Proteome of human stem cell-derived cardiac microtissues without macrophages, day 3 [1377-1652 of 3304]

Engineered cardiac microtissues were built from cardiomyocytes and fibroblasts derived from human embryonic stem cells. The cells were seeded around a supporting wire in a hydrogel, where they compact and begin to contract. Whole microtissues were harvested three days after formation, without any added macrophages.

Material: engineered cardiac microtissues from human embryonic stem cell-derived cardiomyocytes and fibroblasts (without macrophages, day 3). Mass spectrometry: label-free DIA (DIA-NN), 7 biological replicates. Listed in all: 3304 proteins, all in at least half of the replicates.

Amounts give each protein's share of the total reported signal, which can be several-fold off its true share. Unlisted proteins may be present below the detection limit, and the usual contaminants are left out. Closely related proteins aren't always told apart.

Disabled homolog 2 (DAB2): 100 ppm, found in 6 of 7; Importin subunit alpha-1 (KPNA2): 99 ppm; Eukaryotic translation initiation factor 3 subunit H (EIF3H): 99 ppm; 2',3'-cyclic-nucleotide 3'-phosphodiesterase (CNP): 99 ppm; Acyl-protein thioesterase 1 (LYPLA1): 99 ppm; Transmembrane protein 43 (TMEM43): 98 ppm; Tubulin-specific chaperone A (TBCA): 98 ppm; Procathepsin L (CTSL): 98 ppm; Lysosomal acid glucosylceramidase (GBA1): 98 ppm; VIP36-like protein (LMAN2L): 98 ppm; ATP-dependent RNA helicase DDX19A (DDX19A): 98 ppm; Transmembrane protein 11, mitochondrial (TMEM11): 98 ppm; Coiled-coil domain-containing protein 124 (CCDC124): 98 ppm; PDZ and LIM domain protein 7 (PDLIM7): 98 ppm; U6 snRNA-associated Sm-like protein LSm3 (LSM3): 98 ppm; RNA-binding protein 3 (RBM3): 98 ppm; Small ribosomal subunit protein bS1m (MRPS28): 98 ppm; Inorganic pyrophosphatase 2, mitochondrial (PPA2): 98 ppm; Mitochondrial-processing peptidase subunit alpha (PMPCA): 98 ppm; Glyoxalase domain-containing protein 4 (GLOD4): 98 ppm; Cleavage and polyadenylation specificity factor subunit 5 (NUDT21): 97 ppm; H/ACA ribonucleoprotein complex subunit DKC1 (DKC1): 97 ppm; Reticulon-3 (RTN3): 97 ppm.
Ras GTPase-activating protein-binding protein 1 (G3BP1): 97 ppm; Protein phosphatase 1 regulatory subunit 7 (PPP1R7): 97 ppm; Collagen alpha-1(XII) chain (COL12A1): 97 ppm; Serine/arginine-rich splicing factor 11 (SRSF11): 96 ppm; Pterin-4-alpha-carbinolamine dehydratase (PCBD1): 96 ppm; Tyrosine--tRNA ligase, cytoplasmic (YARS1): 96 ppm; Replication factor C subunit 4 (RFC4): 96 ppm; Carnitine O-palmitoyltransferase 1, liver isoform (CPT1A): 96 ppm; CD276 antigen (CD276): 96 ppm; Regulator of chromosome condensation (RCC1): 96 ppm; Eukaryotic translation initiation factor 2 subunit 2 (EIF2S2): 96 ppm; Nucleolar RNA helicase 2 (DDX21): 95 ppm; Vigilin (HDLBP): 95 ppm; Protein disulfide-isomerase A5 (PDIA5): 95 ppm; Midkine (MDK): 95 ppm; COP9 signalosome complex subunit 6 (COPS6): 95 ppm; Dynamin-like GTPase OPA1, mitochondrial (OPA1): 94 ppm; Calcium load-activated calcium channel (TMCO1): 94 ppm; Caldesmon (CALD1): 94 ppm; Complex I assembly factor TIMMDC1, mitochondrial (TIMMDC1): 94 ppm; AP2-associated protein kinase 1 (AAK1): 94 ppm; Eukaryotic peptide chain release factor subunit 1 (ETF1): 94 ppm; Pre-B-cell leukemia transcription factor-interacting protein 1 (PBXIP1): 94 ppm.
Quinone oxidoreductase PIG3 (TP53I3): 94 ppm; Glutaredoxin-1 (GLRX): 94 ppm; Sorting nexin-6 (SNX6): 94 ppm; Nucleoredoxin (NXN): 94 ppm; Paraspeckle component 1 (PSPC1): 94 ppm; Acyl-coenzyme A thioesterase 13 (ACOT13): 93 ppm; Multifunctional protein CAD (CAD): 93 ppm; Large ribosomal subunit protein mL50 (MRPL50): 93 ppm; sn-1-specific diacylglycerol lipase ABHD11 (ABHD11): 93 ppm; Lysine--tRNA ligase (KARS1): 93 ppm; Coatomer subunit gamma-2 (COPG2): 93 ppm; eIF5-mimic protein 2 (BZW1): 93 ppm; Endoplasmic reticulum transmembrane helix translocase (ATP13A1): 93 ppm; 5'-3' exoribonuclease 2 (XRN2): 93 ppm; U5 small nuclear ribonucleoprotein 40 kDa protein (SNRNP40): 93 ppm; 26S proteasome non-ATPase regulatory subunit 9 (PSMD9): 93 ppm; UDP-N-acetylhexosamine pyrophosphorylase-like protein 1 (UAP1L1): 92 ppm; Mitochondrial import inner membrane translocase subunit TIM44 (TIMM44): 92 ppm; 4'-phosphopantetheine phosphatase (PANK4): 92 ppm; Dipeptidyl peptidase 3 (DPP3): 92 ppm; E3 ubiquitin-protein ligase Midline-1 (MID1): 92 ppm; Cathepsin Z (CTSZ): 92 ppm; Calpain-1 catalytic subunit (CAPN1): 92 ppm.
Ras-related protein Rab-35 (RAB35): 92 ppm; Clusterin (CLU): 92 ppm; Glycogen debranching enzyme (AGL): 92 ppm; NEDD8-activating enzyme E1 catalytic subunit (UBA3): 92 ppm; Ubiquinone biosynthesis monooxygenase COQ6, mitochondrial (COQ6): 92 ppm; Proteasome subunit beta type-4 (PSMB4): 92 ppm; Charged multivesicular body protein 3 (CHMP3): 92 ppm; Phosphatidylinositol transfer protein beta isoform (PITPNB): 92 ppm; DNA replication licensing factor MCM3 (MCM3): 91 ppm; Flavin reductase (NADPH) (BLVRB): 91 ppm; Adenylosuccinate synthetase isozyme 1 (ADSS1): 91 ppm; DnaJ homolog subfamily A member 1 (DNAJA1): 91 ppm; RNA-binding protein 4 (RBM4): 91 ppm; ATP-binding cassette sub-family D member 3 (ABCD3): 91 ppm; Sorting nexin-1 (SNX1): 91 ppm; Collagen alpha-1(III) chain (COL3A1): 91 ppm; Coronin-1B (CORO1B): 91 ppm; Ras-related protein Rab-13 (RAB13): 91 ppm; Twinfilin-2 (TWF2): 91 ppm; Serine--tRNA ligase, mitochondrial (SARS2): 90 ppm; NADPH--cytochrome P450 reductase (POR): 90 ppm; Methylsterol monooxygenase 1 (MSMO1): 90 ppm; Large proline-rich protein BAG6 (BAG6): 90 ppm.
Intermembrane lipid transfer protein VPS13A (VPS13A): 90 ppm; Protein transport protein Sec24C (SEC24C): 90 ppm; Phenylalanine--tRNA ligase alpha subunit (FARSA): 90 ppm; Dephospho-CoA kinase domain-containing protein (DCAKD): 90 ppm; Large ribosomal subunit protein mL38 (MRPL38): 90 ppm; Beta-hexosaminidase subunit alpha (HEXA): 89 ppm; Catenin alpha-3 (CTNNA3): 89 ppm; U2 snRNP-associated SURP motif-containing protein (U2SURP): 89 ppm; Cdc42-interacting protein 4 (TRIP10): 89 ppm; Isoform of P14136, Glial fibrillary acidic protein (GFAP): 89 ppm; Short/branched chain specific acyl-CoA dehydrogenase, mitochondrial (ACADSB): 89 ppm; SH3 domain-binding glutamic acid-rich protein (SH3BGR): 89 ppm; Mitochondrial Rho GTPase 1 (RHOT1): 89 ppm; Periostin (POSTN): 89 ppm; CTP synthase 2 (CTPS2): 89 ppm; Deoxyuridine 5'-triphosphate nucleotidohydrolase, mitochondrial (DUT): 89 ppm; Oxaloacetate tautomerase FAHD2A, mitochondrial (FAHD2A): 89 ppm; Large ribosomal subunit protein uL4m (MRPL4): 89 ppm; FAS-associated factor 2 (FAF2): 89 ppm; Luc7-like protein 3 (LUC7L3): 88 ppm; Proteasome subunit beta type-3 (PSMB3): 88 ppm; NADH dehydrogenase [ubiquinone] 1 alpha subcomplex subunit 12 (NDUFA12): 88 ppm; Legumain (LGMN): 88 ppm.
DNA topoisomerase 1 (TOP1): 88 ppm; Atlastin-3 (ATL3): 88 ppm; NAD(P)H dehydrogenase [quinone] 1 (NQO1): 88 ppm; High mobility group protein B3 (HMGB3): 88 ppm; Apoptosis inhibitor 5 (API5): 88 ppm; NADH dehydrogenase [ubiquinone] iron-sulfur protein 6, mitochondrial (NDUFS6): 88 ppm; Zyxin (ZYX): 88 ppm; Lipoma-preferred partner (LPP): 88 ppm; Alcohol dehydrogenase 1C (ADH1C): 88 ppm; Protein Niban 2 (NIBAN2): 88 ppm; Spectrin beta chain, erythrocytic (SPTB): 88 ppm; Casein kinase II subunit beta (CSNK2B): 87 ppm; Aminomethyltransferase, mitochondrial (AMT): 87 ppm; COP9 signalosome complex subunit 1 (GPS1): 87 ppm; Mevalonate kinase (MVK): 87 ppm; Pseudouridine-5'-phosphatase (PUDP): 87 ppm; cAMP-dependent protein kinase catalytic subunit alpha (PRKACA): 87 ppm; Small ribosomal subunit protein mS29 (DAP3): 87 ppm; Nucleobindin-1 (NUCB1): 87 ppm; DNA topoisomerase 2-beta (TOP2B): 87 ppm; Histone-arginine methyltransferase CARM1 (CARM1): 87 ppm; SEC23-interacting protein (SEC23IP): 87 ppm; Tubulin-specific chaperone D (TBCD): 87 ppm.
SWI/SNF-related matrix-associated actin-dependent regulator of chromatin subfamily A member 1 (SMARCA1): 87 ppm; Threonine--tRNA ligase, mitochondrial (TARS2): 87 ppm; Radixin (RDX): 87 ppm; Histone H1.10 (H1-10): 87 ppm; DNA mismatch repair protein Msh2 (MSH2): 87 ppm; Protein phosphatase 1G (PPM1G): 87 ppm; Thy-1 membrane glycoprotein (THY1): 86 ppm; NADPH-dependent 3-demethoxyubiquinone 3-hydroxylase, mitochondrial (COQ7): 86 ppm; Stromal interaction molecule 1 (STIM1): 86 ppm; Transmembrane protein 65 (TMEM65): 86 ppm; Valine--tRNA ligase (VARS1): 86 ppm; Small ribosomal subunit protein mS34 (MRPS34): 86 ppm; Small ribosomal subunit protein uS2m (MRPS2): 86 ppm; Protein LYRIC (MTDH): 86 ppm; 3-keto-steroid reductase/17-beta-hydroxysteroid dehydrogenase 7 (HSD17B7): 86 ppm; Syntenin-1 (SDCBP): 86 ppm; Small ribosomal subunit protein mS27 (MRPS27): 85 ppm; Protein Hook homolog 3 (HOOK3): 85 ppm; DnaJ homolog subfamily C member 10 (DNAJC10): 85 ppm; Plasma alpha-L-fucosidase (FUCA2): 85 ppm, found in 4 of 7; PAT complex subunit CCDC47 (CCDC47): 85 ppm; Protein transport protein Sec61 subunit beta (SEC61B): 85 ppm; Vacuolar protein sorting-associated protein 29 (VPS29): 85 ppm.
Phosphoenolpyruvate carboxykinase [GTP], mitochondrial (PCK2): 85 ppm; Dynactin subunit 3 (DCTN3): 85 ppm; GPI-anchor transamidase component PIGS (PIGS): 85 ppm; Insulin-degrading enzyme (IDE): 85 ppm; Ras-related protein Rab-14 (RAB14): 85 ppm; Ferritin heavy chain (FTH1): 85 ppm; Prefoldin subunit 5 (PFDN5): 85 ppm; C-terminal-binding protein 1 (CTBP1): 84 ppm; Large ribosomal subunit protein uL22m (MRPL22): 84 ppm; Dehydrogenase/reductase SDR family member 4 (DHRS4): 84 ppm; U5 small nuclear ribonucleoprotein 200 kDa helicase (SNRNP200): 84 ppm; V-type proton ATPase subunit G 1 (ATP6V1G1): 84 ppm; Arf-GAP with Rho-GAP domain, ANK repeat and PH domain-containing protein 1 (ARAP1): 84 ppm; Elongator complex protein 1 (ELP1): 84 ppm; Protein phosphatase 1 regulatory subunit 12A (PPP1R12A): 84 ppm; Cytoplasmic dynein 1 light intermediate chain 2 (DYNC1LI2): 84 ppm; Leucyl-cystinyl aminopeptidase (LNPEP): 84 ppm; Heme oxygenase 2 (HMOX2): 84 ppm; RNA-binding protein RO60 (RO60): 84 ppm; Protein SGT1 homolog (SUGT1): 84 ppm; Regulator of nonsense transcripts 1 (UPF1): 83 ppm; Splicing factor 3B subunit 6 (SF3B6): 83 ppm; NADH-ubiquinone oxidoreductase chain 5 (MT-ND5): 83 ppm.
RNA-binding protein EWS (EWSR1): 83 ppm; SUN domain-containing protein 2 (SUN2): 83 ppm; ATP synthase F(0) complex subunit j, mitochondrial (ATP5MJ): 83 ppm; Casein kinase I isoform alpha (CSNK1A1): 83 ppm; Protein PBDC1 (PBDC1): 83 ppm; Splicing factor U2AF 65 kDa subunit (U2AF2): 83 ppm; Probable glutathione peroxidase 8 (GPX8): 83 ppm; Rabankyrin-5 (ANKFY1): 83 ppm; COP9 signalosome complex subunit 5 (COPS5): 83 ppm; Beta-2-syntrophin (SNTB2): 83 ppm; Nucleoprotein TPR (TPR): 83 ppm; Retinol dehydrogenase 11 (RDH11): 83 ppm; Vacuolar protein sorting-associated protein VTA1 homolog (VTA1): 83 ppm; Aflatoxin B1 aldehyde reductase member 2 (AKR7A2): 82 ppm; Treacle protein (TCOF1): 82 ppm; Beta-centractin (ACTR1B): 82 ppm; Oxygen-dependent coproporphyrinogen-III oxidase, mitochondrial (CPOX): 82 ppm; Protein phosphatase methylesterase 1 (PPME1): 82 ppm; Tight junction protein 2 (TJP2): 82 ppm; Small nuclear ribonucleoprotein E (SNRPE): 82 ppm; Beta-catenin-like protein 1 (CTNNBL1): 82 ppm; Calponin-2 (CNN2): 82 ppm; Glutaryl-CoA dehydrogenase, mitochondrial (GCDH): 82 ppm.
GTPase-activating protein and VPS9 domain-containing protein 1 (GAPVD1): 82 ppm; Leukocyte surface antigen CD47 (CD47): 82 ppm; Mitochondrial import inner membrane translocase subunit TIM50 (TIMM50): 81 ppm; Methionine aminopeptidase 1 (METAP1): 81 ppm; Lethal(2) giant larvae protein homolog 1 (LLGL1): 81 ppm; ATP-binding cassette sub-family E member 1 (ABCE1): 81 ppm; Guanidinoacetate N-methyltransferase (GAMT): 81 ppm; Cullin-3 (CUL3): 81 ppm; Phosphopentomutase (PGM2): 81 ppm; Phosphoribosylformylglycinamidine synthase (PFAS): 81 ppm; UPF0598 protein C8orf82 (C8orf82): 81 ppm; ATP-dependent Clp protease proteolytic subunit, mitochondrial (CLPP): 81 ppm; Xaa-Pro dipeptidase (PEPD): 81 ppm; Endoplasmic reticulum junction formation protein lunapark (LNPK): 81 ppm; Probable cytosolic iron-sulfur protein assembly protein CIAO1 (CIAO1): 81 ppm; Serine/threonine-protein phosphatase 4 catalytic subunit (PPP4C): 81 ppm; Vacuolar protein sorting-associated protein 16 homolog (VPS16): 80 ppm; Cleavage and polyadenylation specificity factor subunit 6 (CPSF6): 80 ppm; Large ribosomal subunit protein uL13m (MRPL13): 80 ppm; LIM and senescent cell antigen-like-containing domain protein 1 (LIMS1): 80 ppm; Endoplasmic reticulum membrane protein complex subunit 7 (EMC7): 80 ppm; Actin-related protein 2/3 complex subunit 5-like protein (ARPC5L): 80 ppm; CUGBP Elav-like family member 1 (CELF1): 80 ppm.
Ryanodine receptor 2 (RYR2): 80 ppm; Large ribosomal subunit protein mL39 (MRPL39): 80 ppm; Ras-related protein Rap-1b (RAP1B): 80 ppm; Stimulator of interferon genes protein (STING1): 80 ppm; NADH dehydrogenase [ubiquinone] iron-sulfur protein 5 (NDUFS5): 80 ppm; Nucleobindin-2 (NUCB2): 79 ppm; Beta-mannosidase (MANBA): 79 ppm; Sorting nexin-2 (SNX2): 79 ppm; Endonuclease domain-containing 1 protein (ENDOD1): 79 ppm; Mitogen-activated protein kinase kinase kinase kinase 4 (MAP4K4): 79 ppm; Coactosin-like protein (COTL1): 79 ppm; Phospholipase A-2-activating protein (PLAA): 79 ppm; Hydroxymethylglutaryl-CoA lyase, mitochondrial (HMGCL): 79 ppm; Fibulin-2 (FBLN2): 79 ppm; RUS family member 1 (RUSF1): 79 ppm; Mitotic checkpoint protein BUB3 (BUB3): 79 ppm; Secernin-1 (SCRN1): 79 ppm; Mannan-binding lectin serine protease 1 (MASP1): 79 ppm; AP-2 complex subunit alpha-2 (AP2A2): 79 ppm; High mobility group protein B2 (HMGB2): 79 ppm; General vesicular transport factor p115 (USO1): 79 ppm; Cysteine and histidine-rich domain-containing protein 1 (CHORDC1): 79 ppm; D-dopachrome decarboxylase (DDT): 79 ppm.
BOS complex subunit NCLN (NCLN): 79 ppm; Protein flightless-1 homolog (FLII): 79 ppm; CAAX prenyl protease 1 homolog (ZMPSTE24): 78 ppm; E3 SUMO-protein ligase RanBP2 (RANBP2): 78 ppm; Large ribosomal subunit protein bL17m (MRPL17): 78 ppm; Vacuolar protein sorting-associated protein 18 homolog (VPS18): 78 ppm; Protein SEC13 homolog (SEC13): 78 ppm; Rho-associated protein kinase 1 (ROCK1): 78 ppm; Nuclear pore complex protein Nup160 (NUP160): 78 ppm; Alpha-ketoglutarate dehydrogenase component 4 (KGD4): 78 ppm; Ras-related protein Rab-12 (RAB12): 78 ppm; Branched-chain-amino-acid aminotransferase, mitochondrial (BCAT2): 78 ppm; Small ribosomal subunit protein mS25 (MRPS25): 78 ppm; NADH dehydrogenase [ubiquinone] 1 alpha subcomplex assembly factor 4 (NDUFAF4): 78 ppm; Proteasome activator complex subunit 3 (PSME3): 78 ppm; ATP-dependent RNA helicase DDX18 (DDX18): 78 ppm; Nuclear pore complex protein Nup85 (NUP85): 78 ppm; MICOS complex subunit MIC27 (APOOL): 78 ppm; Leucine-rich repeat-containing protein 40 (LRRC40): 78 ppm; Kinase D-interacting substrate of 220 kDa (KIDINS220): 78 ppm; TP53-binding protein 1 (TP53BP1): 77 ppm; RNA polymerase II-associated factor 1 homolog (PAF1): 77 ppm; Large ribosomal subunit protein uL1m (MRPL1): 77 ppm.